# mig-8 (Pirin), Neurospora crassa

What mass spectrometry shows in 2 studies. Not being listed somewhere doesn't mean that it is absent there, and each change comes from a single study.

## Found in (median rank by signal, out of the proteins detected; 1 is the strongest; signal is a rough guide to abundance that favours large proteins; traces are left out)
conidia	no. 1600 of 3600 (1 study)
cultured cells	no. 1800 of 2800 (1 study)
mycelium	no. 2400 of 3600 (1 study)